Title: Lipidome of mouse bone marrow-derived macrophages after 48 h TLR4 stimulation versus mock treatment (rows 1–225 of 450)

Bone marrow cells from C57BL/6J mice were differentiated into macrophages in culture, then exposed for 48 h to a Toll-like receptor 4 (TLR4) ligand or mock-treated with fresh medium. TLR4 is the receptor for bacterial lipopolysaccharide and signals through both MyD88 and TRIF adaptors. Cellular lipids were quantified by direct-infusion shotgun lipidomics and expressed per cell.

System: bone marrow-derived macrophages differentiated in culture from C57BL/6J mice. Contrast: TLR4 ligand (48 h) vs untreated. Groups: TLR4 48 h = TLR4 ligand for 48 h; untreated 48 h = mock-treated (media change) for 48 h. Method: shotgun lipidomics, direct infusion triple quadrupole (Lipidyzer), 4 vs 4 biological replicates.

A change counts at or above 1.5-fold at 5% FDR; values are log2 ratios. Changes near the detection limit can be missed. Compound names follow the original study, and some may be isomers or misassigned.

Of 611 compounds tested, 446 were higher and 4 lower in “TLR4 48 h” than in “untreated 48 h”.

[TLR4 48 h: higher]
* TG 14:0_30:0; +5.2, 4/4 agree
* TG 14:0_32:0; +5.1, 4/4 agree
* TG 16:0_31:0; +4.9, 4/4 agree
* TG 14:0_33:0; +4.9, 4/4 agree
* TG 16:0_30:0; +4.9, 4/4 agree
* TG 14:0_33:1; +4.8, 4/4 agree
* TG 14:0_34:0; +4.8, 4/4 agree
* TG 18:0_30:0; +4.7, 4/4 agree
* TG 14:0_32:1; +4.7, 4/4 agree
* TG 16:0_31:1; +4.7, 4/4 agree
* TG 14:0_35:1; +4.7, 4/4 agree
* TG 18:0_31:0; +4.6, 4/4 agree
* TG 16:0_40:1; +4.6, 4/4 agree
* TG 14:0_34:1; +4.6, 4/4 agree
* TG 16:0_33:0; +4.6, 4/4 agree
* TG 20:1_30:0; +4.6, 4/4 agree
* TG 18:1_31:0; +4.5, 4/4 agree
* TG 16:0_33:1; +4.5, 4/4 agree
* TG 18:0_33:0; +4.5, 4/4 agree
* TG 18:1_30:0; +4.5, 4/4 agree
* TG 22:6_33:1; +4.4, 4/4 agree
* TG 14:0_36:0; +4.4, 4/4 agree
* TG 18:1_40:1; +4.4, 4/4 agree
* TG 16:0_36:7; +4.4, 4/4 agree
* TG 15:0_34:0; +4.3, 4/4 agree
* TG 16:0_40:2; +4.3, 4/4 agree
* TG 16:0_32:0; +4.3, 4/4 agree
* TG 20:0_32:0; +4.3, 4/4 agree
* TG 18:1_33:0; +4.2, 4/4 agree
* TG 16:0_38:0; +4.2, 4/4 agree
* TG 16:0_30:1; +4.2, 4/4 agree
* TG 14:0_36:1; +4.2, 4/4 agree
* TG 16:0_35:1; +4.2, 4/4 agree
* TG 18:1_28:0; +4.2, 4/4 agree
* TG 16:0_35:0; +4.2, 4/4 agree
* TG 20:4_32:0; +4.2, 4/4 agree
* TG 18:0_33:1; +4.2, 4/4 agree
* TG 14:0_31:0; +4.2, 4/4 agree
* TG 15:0_34:1; +4.2, 4/4 agree
* TG 22:6_32:0; +4.2, 4/4 agree
* TG 15:0_32:0; +4.2, 4/4 agree
* TG 22:6_34:0; +4.1, 4/4 agree
* CE 14:0; +4.1, 4/4 agree
* TG 16:0_32:1; +4.1, 4/4 agree
* TG 17:0_32:0; +4.1, 4/4 agree
* TG 16:0_36:4; +4.1, 4/4 agree
* TG 16:0_38:6; +4.0, 4/4 agree
* TG 14:0_35:2; +4.0, 4/4 agree
* TG 20:4_34:0; +4.0, 4/4 agree
* TG 17:0_34:0; +4.0, 4/4 agree
* TG 18:1_35:0; +4.0, 4/4 agree
* TG 16:1_30:0; +4.0, 4/4 agree
* TG 18:1_31:1; +4.0, 4/4 agree
* TG 22:5_30:0; +4.0, 4/4 agree
* CE 20:1; +4.0, 4/4 agree
* TG 15:0_36:1; +3.9, 4/4 agree
* TG 16:0_33:2; +3.9, 4/4 agree
* TG 18:1_29:0; +3.9, 4/4 agree
* TG 22:4_32:0; +3.9, 4/4 agree
* TG 14:0_36:2; +3.9, 4/4 agree
* TG 18:0_32:0; +3.9, 4/4 agree
* TG 18:1_30:1; +3.9, 4/4 agree
* TG 16:0_40:4; +3.9, 4/4 agree
* TG 18:0_40:6; +3.9, 4/4 agree
* TG 22:5_32:0; +3.9, 4/4 agree
* TG 14:0_38:2; +3.9, 4/4 agree
* TG 16:0_38:5; +3.9, 4/4 agree
* TG 18:1_40:2; +3.9, 4/4 agree
* TG 20:4_33:0; +3.9, 4/4 agree
* TG 22:6_36:1; +3.9, 4/4 agree
* TG 16:0_37:1; +3.9, 4/4 agree
* TG 18:0_38:6; +3.9, 4/4 agree
* TG 16:0_37:0; +3.9, 4/4 agree
* TG 16:0_40:5; +3.9, 4/4 agree
* TG 18:1_33:1; +3.9, 4/4 agree
* TG 16:0_38:4; +3.9, 4/4 agree
* TG 20:1_32:0; +3.9, 4/4 agree
* TG 18:0_38:5; +3.9, 4/4 agree
* TG 16:0_34:0; +3.9, 4/4 agree
* TG 22:5_34:0; +3.8, 4/4 agree
* TG 18:0_36:4; +3.8, 4/4 agree
* TG 14:0_34:2; +3.8, 4/4 agree
* TG 16:0_34:1; +3.8, 4/4 agree
* TG 16:0_32:2; +3.8, 4/4 agree
* TG 15:0_32:1; +3.8, 4/4 agree
* TG 20:4_33:1; +3.8, 4/4 agree
* TG 20:0_34:1; +3.7, 4/4 agree
* TG 16:0_38:1; +3.7, 4/4 agree
* TG 18:1_38:0; +3.7, 4/4 agree
* TG 18:0_30:1; +3.7, 4/4 agree
* TG 22:4_34:0; +3.7, 4/4 agree
* TG 18:0_35:1; +3.7, 4/4 agree
* TG 18:0_32:1; +3.7, 4/4 agree
* TG 18:1_37:1; +3.7, 4/4 agree
* TG 18:1_32:0; +3.7, 4/4 agree
* TG 22:5_36:1; +3.7, 4/4 agree
* TG 16:0_29:0; +3.7, 4/4 agree
* TG 20:4_36:1; +3.7, 4/4 agree
* TG 16:0_36:0; +3.7, 4/4 agree
* TG 15:0_36:2; +3.7, 4/4 agree
* TG 16:0_40:6; +3.7, 4/4 agree
* TG 22:6_34:1; +3.7, 4/4 agree
* TG 22:6_32:1; +3.6, 4/4 agree
* TG 20:1_32:1; +3.6, 4/4 agree
* TG 14:0_38:4; +3.6, 4/4 agree
* TG 18:0_32:2; +3.6, 4/4 agree
* TG 16:0_36:1; +3.6, 4/4 agree
* TG 16:0_37:4; +3.6, 4/4 agree
* TG 20:4_36:0; +3.6, 4/4 agree
* TG 18:1_32:1; +3.6, 4/4 agree
* CE 18:0; +3.6, 4/4 agree
* TG 17:0_34:1; +3.6, 4/4 agree
* TG 17:0_36:1; +3.6, 4/4 agree
* CE 22:1; +3.6, 4/4 agree
* TG 18:0_40:7; +3.5, 4/4 agree
* TG 20:4_34:1; +3.5, 4/4 agree
* TG 16:0_36:2; +3.5, 4/4 agree
* TG 18:1_40:4; +3.5, 4/4 agree
* TG 16:0_36:3; +3.5, 4/4 agree
* TG 18:0_38:4; +3.5, 4/4 agree
* TG 18:1_40:5; +3.5, 4/4 agree
* TG 16:1_32:0; +3.5, 4/4 agree
* TG 16:1_33:0; +3.5, 4/4 agree
* TG 16:0_37:2; +3.5, 4/4 agree
* TG 18:0_36:0; +3.5, 4/4 agree
* TG 16:0_34:3; +3.5, 4/4 agree
* TG 16:0_40:7; +3.5, 4/4 agree
* TG 20:0_36:2; +3.5, 4/4 agree
* TG 16:0_34:2; +3.5, 4/4 agree
* TG 16:0_38:2; +3.5, 4/4 agree
* CE 18:1; +3.5, 4/4 agree
* TG 18:0_34:0; +3.5, 4/4 agree
* TG 18:0_34:1; +3.4, 4/4 agree
* TG 18:0_36:3; +3.4, 4/4 agree
* TG 16:0_40:3; +3.4, 4/4 agree
* TG 18:1_35:1; +3.4, 4/4 agree
* TG 18:2_32:0; +3.4, 4/4 agree
* TG 18:1_34:6; +3.4, 4/4 agree
* TG 16:0_35:2; +3.4, 4/4 agree
* TG 18:1_38:6; +3.4, 4/4 agree
* TG 17:0_32:1; +3.4, 4/4 agree
* TG 16:0_38:3; +3.4, 4/4 agree
* TG 18:2_34:0; +3.4, 4/4 agree
* TG 18:1_36:4; +3.4, 4/4 agree
* TG 17:0_36:2; +3.4, 4/4 agree
* TG 18:1_34:0; +3.4, 4/4 agree
* TG 18:0_36:1; +3.4, 4/4 agree
* TG 18:0_34:2; +3.3, 4/4 agree
* TG 18:1_34:1; +3.3, 4/4 agree
* TG 20:1_34:0; +3.3, 4/4 agree
* TG 18:1_36:1; +3.3, 4/4 agree
* TG 18:0_36:2; +3.3, 4/4 agree
* TG 20:1_34:1; +3.3, 4/4 agree
* TG 22:5_32:1; +3.3, 4/4 agree
* TG 20:2_32:0; +3.3, 4/4 agree
* TG 18:1_36:0; +3.3, 4/4 agree
* TG 18:1_38:5; +3.3, 4/4 agree
* TG 22:4_34:1; +3.3, 4/4 agree
* TG 18:1_38:4; +3.3, 4/4 agree
* TG 18:2_36:0; +3.3, 4/4 agree
* CE 15:0; +3.3, 4/4 agree
* TG 16:1_33:1; +3.3, 4/4 agree
* TG 20:4_35:1; +3.2, 4/4 agree
* TG 20:3_32:0; +3.2, 4/4 agree
* TG 18:1_37:2; +3.2, 4/4 agree
* TG 18:2_36:1; +3.2, 4/4 agree
* TG 16:0_37:3; +3.2, 4/4 agree
* TG 18:1_40:6; +3.2, 4/4 agree
* TG 20:1_36:1; +3.2, 4/4 agree
* TG 16:1_32:1; +3.2, 4/4 agree
* TG 18:0_38:2; +3.2, 4/4 agree
* TG 18:2_32:1; +3.2, 4/4 agree
* TG 18:2_34:1; +3.2, 4/4 agree
* TG 16:1_34:1; +3.2, 4/4 agree
* TG 15:0_30:0; +3.2, 4/4 agree
* CE 17:0; +3.2, 4/4 agree
* TG 22:5_34:1; +3.2, 4/4 agree
* TG 15:0_34:2; +3.1, 4/4 agree
* TG 16:1_34:0; +3.1, 4/4 agree
* TG 20:4_32:1; +3.1, 4/4 agree
* TG 20:1_36:2; +3.1, 4/4 agree
* TG 16:1_31:0; +3.1, 4/4 agree
* TG 18:1_36:2; +3.1, 4/4 agree
* TG 18:1_38:3; +3.1, 4/4 agree
* TG 18:0_38:3; +3.1, 4/4 agree
* TG 18:1_36:3; +3.1, 4/4 agree
* TG 18:1_32:2; +3.0, 4/4 agree
* TG 18:1_34:2; +3.0, 4/4 agree
* TG 16:1_35:1; +3.0, 4/4 agree
* TG 22:6_36:2; +3.0, 4/4 agree
* TG 20:3_34:0; +3.0, 4/4 agree
* TG 20:4_36:2; +3.0, 4/4 agree
* TG 18:1_40:7; +2.9, 4/4 agree
* TG 18:1_36:5; +2.9, 4/4 agree
* TG 16:1_36:1; +2.9, 4/4 agree
* CE 20:2; +2.9, 4/4 agree
* TG 20:2_34:0; +2.9, 4/4 agree
* TG 18:1_38:2; +2.9, 4/4 agree
* TG 20:1_34:2; +2.9, 4/4 agree
* TG 16:1_36:0; +2.8, 4/4 agree
* TG 20:3_36:1; +2.8, 4/4 agree
* TG 16:1_36:2; +2.8, 4/4 agree
* TG 20:3_32:1; +2.8, 4/4 agree
* TG 16:1_38:4; +2.8, 4/4 agree
* TG 17:0_34:2; +2.8, 4/4 agree
* TG 20:2_32:1; +2.8, 4/4 agree
* CE 16:0; +2.8, 4/4 agree
* TG 20:1_36:3; +2.8, 4/4 agree
* TG 20:2_34:1; +2.8, 4/4 agree
* TG 16:1_36:7; +2.8, 4/4 agree
* TG 20:2_36:1; +2.8, 4/4 agree
* TG 16:1_34:2; +2.8, 4/4 agree
* TG 20:4_38:2; +2.7, 4/4 agree
* TG 22:6_34:2; +2.7, 4/4 agree
* TG 16:1_35:2; +2.7, 4/4 agree
* TG 22:4_32:1; +2.7, 4/4 agree

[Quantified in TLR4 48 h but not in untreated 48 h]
* TG 16:0_28:0; 4/4 replicates
* TG 16:0_39:1; 4/4 replicates
* TG 18:0_28:0; 4/4 replicates
* TG 16:0_40:8; 4/4 replicates
* TG 16:0_36:6; 4/4 replicates

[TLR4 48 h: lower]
* LPC 20:4; -0.9, 4/4 agree
* LPC 20:3; -0.7, 2/2 agree
* LPE 16:1; -0.7, 4/4 agree
* LPE 20:3; -0.6, 4/4 agree

Nearly every strong increase is a triacylglycerol, many carrying saturated myristate (14:0) or palmitate (16:0) chains, consistent with neutral lipid storage in activated macrophages. Few species fall, among them lysophosphatidylcholines with 20:4 and 20:3 chains. Triacylglycerol names give one identified fatty acid and the summed composition of the remaining two.